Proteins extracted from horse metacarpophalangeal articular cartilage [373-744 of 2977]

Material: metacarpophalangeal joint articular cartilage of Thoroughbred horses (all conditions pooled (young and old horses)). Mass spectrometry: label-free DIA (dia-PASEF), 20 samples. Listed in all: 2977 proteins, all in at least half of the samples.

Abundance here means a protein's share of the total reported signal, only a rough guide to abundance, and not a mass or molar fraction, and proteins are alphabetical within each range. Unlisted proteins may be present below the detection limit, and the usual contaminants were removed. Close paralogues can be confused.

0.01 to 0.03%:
• A0A3Q2HCA2 (Interleukin 17D)
• A0A3Q2L5E0 (Keratin, type I cytoskeletal 19)
• A0A3Q2LJM7 (Ig-like domain-containing protein)
• A0A9L0SDG9 (Ig-like domain-containing protein)
• ACAA2 (Acetyl-CoA acyltransferase 2)
• ACLY (ATP-citrate synthase)
• ACO1 (Cytoplasmic aconitate hydratase)
• ACTN4 (Alpha-actinin-4)
• ACTR2 (Actin-related protein 2)
• ADSS1 (Adenylosuccinate synthetase isozyme 1)
• AGT (Angiotensinogen)
• ALAD (Delta-aminolevulinic acid dehydratase)
• ALDH2 (Aldehyde dehydrogenase, mitochondrial)
• ALDH9A1 (4-trimethylaminobutyraldehyde dehydrogenase)
• ALDOC (Fructose-bisphosphate aldolase)
• ANP32A (Acidic leucine-rich nuclear phosphoprotein 32 family member)
• ANXA11 (Annexin)
• AP5Z1 (Adaptor related protein complex 5 subunit zeta 1)
• APEX1 (DNA-(apurinic or apyrimidinic site) endonuclease)
• ARCN1 (Coatomer subunit delta)
• ARF2 (ADP-ribosylation factor 2)
• ARF5 (ADP ribosylation factor 5)
• ARF6 (ADP-ribosylation factor 6)
• ARL3 (ADP-ribosylation factor-like protein 3)
• ARPC5 (Actin-related protein 2/3 complex subunit 5)
• ATP1B1 (Sodium/potassium-transporting ATPase subunit beta)
• BANF1 (Barrier-to-autointegration factor)
• BLVRB (Biliverdin reductase B)
• C1QC (Adiponectin B)
• C1QTNF8 (C1q and TNF related 8)
• CAPZA1 (F-actin-capping protein subunit alpha)
• CAPZA2 (F-actin-capping protein subunit alpha-2)
• CCN6 (Cellular communication network factor 6)
• CCT3 (T-complex protein 1 subunit gamma)
• CDH1 (Cadherin-1)
• CLIC4 (Chloride intracellular channel protein)
• CLTC (Clathrin heavy chain)
• COL15A1 (Collagen type XV alpha 1 chain)
• COL16A1 (Collagen type XVI alpha 1 chain)
• COL18A1 (Collagen type XVIII alpha 1 chain)
• COPA (Coatomer subunit alpha)
• COPB2 (Coatomer subunit beta')
• CPNE1 (Copine 1)
• CSAD (Cysteine sulfinic acid decarboxylase)
• CTBP2 (C-terminal binding protein 2)
• CXCL12 (Stromal cell-derived factor 1)
• CXCL14 (Chemokine interleukin-8-like domain-containing protein)
• DBI (Acyl-CoA-binding protein)
• DDX17 (RNA helicase)
• DDX39B (Spliceosome RNA helicase DDX39B)
• DEK (DEK proto-onco)
• DHDH (Dihydrodiol dehydrogenase)
• DSTN (Destrin)
• EEF1B2 (Eukaryotic translation elongation factor 1 beta 2)
• EEF1D (Elongation factor 1-delta)
• EFEMP2 (EGF containing fibulin extracellular matrix protein 2)
• EIF3F (Eukaryotic translation initiation factor 3 subunit F)
• F2 (Prothrombin)
• F6ZNY8 (E2 ubiquitin-conjugating enzyme)
• FAH (Fumarylacetoacetase)
• FAM171B (Family with sequence similarity 171 member B)
• FBL (Fibrillarin)
• FBLN1 (Fibulin-1)
• FBLN7 (Fibulin 7)
• FETUB (Fetuin B)
• FKBP1A (peptidylprolyl isomerase)
• FKBP2 (peptidylprolyl isomerase)
• FURIN (furin)
• FUS (FUS RNA binding protein)
• GC (Vitamin D-binding protein)
• GDI1 (Rab GDP dissociation inhibitor)
• GFPT2 (glutamine--fructose-6-phosphate transaminase (isomerizing))
• GLO1 (Lactoylglutathione lyase)
• GMPPB (mannose-1-phosphate guanylyltransferase)
• GNA11 (Guanine nucleotide-binding protein subunit alpha-11)
• GNPDA2 (Glucosamine-6-phosphate isomerase)
• GOT2 (Aspartate aminotransferase, mitochondrial)
• GPX3 (Glutathione peroxidase)
• GSTA1 (Glutathione S-transferase)
• GSTA4 (glutathione transferase)
• HADHA (enoyl-CoA hydratase)
• HAPLN3 (Hyaluronan and proteoglycan link protein 3)
• HEBP2 (Heme binding protein 2)
• HHIPL1 (HHIP like 1)
• HNRNPA3 (RRM domain-containing protein)
• HNRNPH1 (Heteroous nuclear ribonucleoprotein H1)
• HS3ST1 (Sulfotransferase)
• HSP90AA1 (Heat shock protein HSP 90-alpha)
• HSPE1 (10 kDa heat shock protein, mitochondrial)
• IGHM (Immunoglobulin heavy constant mu)
• ILF3 (Interleukin enhancer binding factor 3)
• IMPA1 (Inositol-1-monophosphatase)
• ISOC1 (Isochorismatase domain-containing protein 1)
• ITIH1 (Inter-alpha-trypsin inhibitor heavy chain H1)
• JCHAIN (Joining chain of multimeric IgA and IgM)
• K9K202 (Cell division control protein 42 homolog)
• K9K211 (RRM domain-containing protein)
• KNG1 (Kininogen 1)
• KRAS (KRAS proto-onco, GTPase)
• LAMA4 (Laminin subunit alpha 4)
• LAMB2 (Laminin subunit beta 2)
• LAP3 (Cytosol aminopeptidase)
• LASP1 (LIM and SH3 domain protein 1)
• LMNB2 (Lamin B2)
• LOC100053416 (40S ribosomal protein S4)
• LOC100146514 (NADP-dependent oxidoreductase domain-containing protein)
• LOC100630020 (Uncharacterized protein)
• LOXL3 (Lysyl oxidase homolog)
• LRP1 (LDL receptor related protein 1)
• LRRC59 (Leucine rich repeat containing 59)
• LSM3 (U6 snRNA-associated Sm-like protein LSm3)
• LXN (Latexin)
• MATN3 (Matrilin 3)
• MCAT (Malonyl-CoA-acyl carrier protein transacylase)
• MPI (Mannose-6-phosphate isomerase)
• MSN (Moesin)
• NAXE (NAD(P)H-hydrate epimerase)
• NCL (Nucleolin)
• NIBAN2 (Niban apoptosis regulator 2)
• NPEPPS (Aminopeptidase)
• NTN1 (Netrin-1)
• OAT (Ornithine aminotransferase)
• OMD (Osteomodulin)
• PA2G4 (Proliferation-associated 2G4)
• PABPC1 (Polyadenylate-binding protein)
• PAPSS1 (3'-phosphoadenosine 5'-phosphosulfate synthase 1)
• PCBD1 (Pterin-4-alpha-carbinolamine dehydratase)
• PDCD4 (Programmed cell death protein 4)
• PDCD6 (Programmed cell death 6)
• PDGFRL (Platelet-derived growth factor receptor-like protein)
• PDIA4 (Protein disulfide-isomerase)
• PDXDC1 (Pyridoxal dependent decarboxylase domain containing 1)
• PEPD (Peptidase D)
• PFKP (ATP-dependent 6-phosphofructokinase)
• PGD (6-phosphogluconate dehydrogenase, decarboxylating)
• PGLS (6-phosphogluconolactonase)
• PLEC (Plectin)
• PLOD2 (procollagen-lysine 5-dioxygenase)
• PODN (Podocan)
• PPP2CA (Serine/threonine-protein phosphatase)
• PRDX4 (thioredoxin-dependent peroxiredoxin)
• PSMA1 (Proteasome subunit alpha type)
• PSMA6 (Proteasome 20S subunit alpha 6)
• PSMB6 (Proteasome subunit beta)
• PSMC2 (26S proteasome regulatory subunit 7)
• PSMD5 (26S proteasome non-ATPase regulatory subunit 5)
• PTBP1 (Polypyrimidine tract-binding protein 1)
• PTGES3 (Prostaglandin E synthase 3)
• PYCR3 (Pyrroline-5-carboxylate reductase)
• PYGL (Alpha-1,4 glucan phosphorylase)
• QSOX1 (Sulfhydryl oxidase)
• RAB11A (Ras-related protein Rab-11A)
• RAB2A (Ras-related protein Rab-2A)
• RAB5A (RAB5A, member RAS onco family)
• RAB6B (RAB6B, member RAS oncogene family)
• RAB7A (Ras-related protein Rab-7a)
• RAB8A (RAB8A, member RAS oncogene family)
• RAP1B (small monomeric GTPase)
• RBMX (RNA-binding motif protein, X chromosome)
• RCN3 (Reticulocalbin 3)
• RHOA (Transforming protein RhoA)
• RPL10 (Large ribosomal subunit protein uL16)
• RPL10A (Ribosomal protein)
• RPL26 (Large ribosomal subunit protein uL24)
• RPL29 (60S ribosomal protein L29)
• RPL34 (Large ribosomal subunit protein eL34)
• RPL37A (60S ribosomal protein L37a)
• RPLP1 (Large ribosomal subunit protein P1)
• RPS10 (Ribosomal protein S10)
• RPS11 (Ribosomal protein S11)
• RPS12 (40S ribosomal protein S12)
• RPS15A (40S ribosomal protein S15a)
• RPS20 (Small ribosomal subunit protein uS10)
• RPS21 (40S ribosomal protein S21)
• RPS24 (40S ribosomal protein S24)
• RPS26 (40S ribosomal protein S26)
• RPS27L (40S ribosomal protein S27)
• RSU1 (Ras suppressor protein 1)
• SBDS (Ribosome maturation protein SBDS)
• SDHB (Succinate dehydrogenase [ubiquinone] iron-sulfur subunit, mitochondrial)
• SERPINB1 (Leukocyte elastase inhibitor)
• SERPINB9 (Serpin family B member 9)
• SERPIND1 (Serpin family D member 1)
• SH3BGRL (SH3 domain-binding glutamic acid-rich-like protein 1)
• SH3BGRL3 (SH3 domain-binding glutamic acid-rich-like protein 3)
• SLC25A5 (ADP/ATP translocase)
• SNRNP70 (U1 small nuclear ribonucleoprotein 70 kDa)
• SNRPD2 (Small nuclear ribonucleoprotein Sm D2)
• SNRPD3 (Small nuclear ribonucleoprotein Sm D3)
• SRI (Sorcin)
• SRM (Spermidine synthase)
• SRSF7 (Serine and arginine rich splicing factor 7)
• STAT1 (Signal transducer and activator of transcription)
• STK10 (non-specific serine/threonine protein kinase)
• STK26 (non-specific serine/threonine protein kinase)
• STOM (Stomatin)
• SUB1 (Activated RNA polymerase II transcriptional coactivator p15)
• TAGLN (Transgelin)
• TAGLN2 (Transgelin)
• THY1 (Thy-1 membrane glycoprotein)
• TNXB (Tenascin XB)
• TTR (Transthyretin)
• TXNDC17 (Thioredoxin domain-containing protein 17)
• TYMP (Thymidine phosphorylase)
• UAP1 (UDP-N-acetylglucosamine pyrophosphorylase 1)
• UAP1L1 (UDP-N-acetylglucosamine pyrophosphorylase 1 like 1)
• UBE2D3 (UBC core domain-containing protein)
• UBE2V1 (Ubiquitin-conjugating enzyme E2 variant 1)
• UGDH (UDP-glucose 6-dehydrogenase)
• USP14 (Ubiquitin carboxyl-terminal hydrolase)
• VDAC2 (Voltage-dependent anion-selective channel protein 2)
• VWA1 (von Willebrand factor A domain containing 1)
• WDR1 (WD repeat domain 1)
• XPNPEP1 (X-prolyl aminopeptidase 1)

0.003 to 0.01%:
• A0A3Q2HLK6 (BAAT/Acyl-CoA thioester hydrolase C-terminal domain-containing protein)
• A0A3Q2IDT4 (purine-nucleoside phosphorylase)
• A0A5F5PN84 (AHNAK nucleoprotein 2)
• A0A9L0T229 (Acyl-CoA thioester hydrolase/bile acid-CoA amino acid N-acetyltransferase domain-containing protein)
• A0A9L0T8X5 (Small ribosomal subunit protein uS14)
• ACO2 (Aconitate hydratase, mitochondrial)
• ACP1 (Low molecular weight phosphotyrosine protein phosphatase)
• ACTR1B (Actin related protein 1B)
• ADAMTSL4 (ADAMTS like 4)
• ADIPOQ (Adiponectin, C1Q and collagen domain containing)
• AEBP1 (AE binding protein 1)
• AK4 (Adenylate kinase 4, mitochondrial)
• AKR7L (Aldo-keto reductase family 7 like (gene/pseudogene))
• ALDH1L1 (10-formyltetrahydrofolate dehydrogenase)
• APOE (Apolipoprotein E)
• ARGLU1 (Arginine and glutamate rich 1)
• ARPC1B (Actin related protein 2/3 complex subunit 1B)
• ARPC3 (Actin-related protein 2/3 complex subunit 3)
• ARSA (Arylsulfatase A)
• ASPH (Aspartate beta-hydroxylase)
• ATP1B3 (Sodium/potassium-transporting ATPase subunit beta)
• ATP2B1 (Calcium-transporting ATPase)
• ATP5MF (ATP synthase subunit f, mitochondrial)
• BSG (Basigin)
• C1QTNF12 (C1q and TNF related 12)
• C5 (Complement C5)
• CAPN2 (Calpain-2 catalytic subunit)
• CAPNS1 (Calpain small subunit 1)
• CCT8 (T-complex protein 1 subunit theta)
• CD55 (Sushi domain-containing protein)
• CD9 (Tetraspanin)
• CHMP1B (Charged multivesicular body protein 1B)
• CHMP3 (Charged multivesicular body protein 3)
• CMAS (N-acylneuraminate cytidylyltransferase)
• CMBL (Carboxymethylenebutenolidase homolog)
• CMPK1 (UMP-CMP kinase)
• COL5A2 (Collagen type V alpha 2 chain)
• COPG1 (Coatomer subunit gamma)
• CPNE8 (Copine 8)
• CSPG4 (Chondroitin sulfate proteoglycan 4)
• CST3 (Cystatin C)
• CTSB (Cathepsin B)
• CTSZ (cathepsin X)
• CYP2U1 (3-hydroxyacyl-CoA dehydrogenase)
• DDOST (Dolichyl-diphosphooligosaccharide--protein glycosyltransferase 48 kDa subunit)
• DDX3X (RNA helicase)
• DEFB1 (Beta-defensin 1)
• DHX15 (RNA helicase)
• DNAJB1 (DnaJ heat shock protein family (Hsp40) member B1)
• DNM2 (dynamin GTPase)
• DNPEP (Aspartyl aminopeptidase)
• DPYSL3 (Dihydropyrimidinase like 3)
• ECM1 (Extracellular matrix protein 1)
• ECM2 (Extracellular matrix protein 2)
• EIF1AX (Eukaryotic translation initiation factor 4C)
• EIF3C (Eukaryotic translation initiation factor 3 subunit C)
• EPYC (Epiphycan)
• ETHE1 (ETHE1 persulfide dioxygenase)
• EZR (Ezrin)
• F7BYD1 (ATP synthase subunit)
• FABP4 (Fatty acid-binding protein, adipocyte)
• FBLN5 (Fibulin 5)
• FKBP3 (peptidylprolyl isomerase)
• FLNB (Filamin B)
• FN3KRP (protein-ribulosamine 3-kinase)
• FTL (Ferritin light chain)
• FUCA1 (Alpha-L-fucosidase)
• GART (Trifunctional purine biosynthetic protein adenosine-3)
• GDA (Guanine deaminase)
• GFUS (GDP-L-fucose synthase)
• GLUD1 (Glutamate dehydrogenase 1, mitochondrial)
• GNB2 (G protein subunit beta 2)
• HDLBP (Vigilin)
• HNRNPAB (Heteroous nuclear ribonucleoprotein A/B)
• HS3ST3B1 (Sulfotransferase)
• HSPD1 (60 kDa heat shock protein, mitochondrial)
• ITIH2 (Inter-alpha-trypsin inhibitor heavy chain 2)
• KCTD12 (Potassium channel tetramerization domain containing 12)
• LOC100051778 (Large ribosomal subunit protein eL21)
• LOC102148317 (G-protein coupled receptors family 1 profile domain-containing protein)
• LOC111772161 (Eukaryotic translation initiation factor 2 subunit 2)
• LPAR1 (Lysophosphatidic acid receptor 1)
• LTBP2 (Latent transforming growth factor beta binding protein 2)
• MAMDC2 (MAM domain containing 2)
• MAMDC4 (MAM domain containing 4)
• MAP4 (Microtubule-associated protein)
• MATR3 (Matrin 3)
• MCTS1 (Malignant T-cell-amplified sequence)
• MFAP2 (Microfibril associated protein 2)
• MYL12B (Myosin light chain 12B)
• MYO1D (Unconventional myosin-Id)
• MYOC (Myocilin)
• NAP1L1 (Nucleosome assembly protein 1 like 1)
• NAPA (NSF attachment protein alpha)
• NDRG1 (Protein NDRG1)
• NRAS (small monomeric GTPase)
• NUCB1 (Nucleobindin-1)
• NUDT16 (U8 snoRNA-decapping enzyme)
• NUDT5 (Nudix hydrolase 5)
• OLFML1 (Olfactomedin like 1)
• P02801 (Metallothionein-1B)
• PACSIN2 (Protein kinase C and casein kinase substrate in neurons 2)
• PAFAH1B1 (Platelet-activating factor acetylhydrolase IB subunit alpha)
• PALS2 (Protein associated with LIN7 2, MAGUK p55 family member)
• PAPSS2 (3'-phosphoadenosine 5'-phosphosulfate synthase 2)
• PARP1 (Poly [ADP-ribose] polymerase)
• PCMT1 (Protein-L-isoaspartate(D-aspartate) O-methyltransferase)
• PDCD6IP (Programmed cell death 6 interacting protein)
• PHB1 (Prohibitin)
• PHB2 (Prohibitin)
• PRNP (Major prion protein)
• PRPS2 (ribose-phosphate diphosphokinase)
• PSMA3 (Proteasome subunit alpha type)
• PSMA5 (Proteasome subunit alpha type)
• PSMA7 (Proteasome subunit alpha type)
• PSMB1 (Proteasome 20S subunit beta 1)
• PSMB4 (Proteasome subunit beta)
• PSMC1 (Proteasome 26S subunit, ATPase 1)
• PSMC3 (Proteasome 26S subunit, ATPase 3)
• PSMC4 (26S proteasome regulatory subunit 6B)
• PSMC6 (Proteasome 26S subunit, ATPase 6)
• PSMD11 (26S proteasome non-ATPase regulatory subunit 11)
• RAP1A (small monomeric GTPase)
• RPL3 (Large ribosomal subunit protein uL3)
• RPL8 (Large ribosomal subunit protein uL2)
• RPLP2 (Large ribosomal subunit protein P2)
• RPS15 (40S ribosomal protein S15)
• RRAS (RAS related)
• RRBP1 (Ribosome binding protein 1)
• SEPTIN2 (Septin)
• SEPTIN7 (Septin)
• SERPING1 (Serpin family G member 1)
• SERPINH1 (Serpin H1)
• SET (SET nuclear proto-oncogene)
• SLC2A1 (Solute carrier family 2 member 1)
• SNRPB (Small nuclear ribonucleoprotein-associated protein)
• SNX5 (Sorting nexin)
• SPP1 (Secreted phosphoprotein 1)
• SSR1 (Translocon-associated protein subunit alpha)
• SUMO2 (Ubiquitin-like domain-containing protein)
• SURF4 (Surfeit locus protein 4)
• SYNM (Synemin)
• TCN2 (Transcobalamin-2)
• TGM2 (Protein-glutamine gamma-glutamyltransferase 2)
• THOP1 (Thimet oligopeptidase)
• THYN1 (Thymocyte nuclear protein 1)
• TMEM43 (Transmembrane protein 43)
• TMPO (Thymopoietin)
• TOMM34 (Translocase of outer mitochondrial membrane 34)
• TOP1 (DNA topoisomerase I)
• TPM1 (Tropomyosin 1)
• TPM4 (Tropomyosin alpha-4 chain)
• TRPV4 (Transient receptor potential cation channel subfamily V member 4)
• UBE2I (Ubiquitin conjugating enzyme E2 I)
• VCL (Vinculin)
• VDAC1 (Voltage-dependent anion-selective channel protein 1)
• YWHAG (14-3-3 protein gamma)
• YWHAQ (14-3-3 protein theta)